## CHLRE_10g433100v5, Uncharacterized protein in Chlamydomonas reinhardtii

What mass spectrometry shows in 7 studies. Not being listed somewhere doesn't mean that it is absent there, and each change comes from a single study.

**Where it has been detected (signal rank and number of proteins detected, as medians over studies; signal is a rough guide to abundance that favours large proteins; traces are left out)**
- cultured cells | no. 2000 of 5300 (5 studies, 1300 to 3200)

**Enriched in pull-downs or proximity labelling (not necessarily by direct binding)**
- HA-tagged uL5 pull-down (chloramphenicol) vs untagged control pull-down — anti-HA pull-downs from Chlamydomonas reinhardtii cells — 16-fold (n=3)
- uL5c-HA pull-down vs untagged control, both at 25 °C — anti-HA pull-downs of plastid ribosomes (uL5c-HA) from Chlamydomonas reinhardtii CC-1690 cells vs anti-HA pull-downs from Chlamydomonas reinhardtii CC-1690 cells without HA-tagged protein — quantified only in L5-HA 25C (n=3)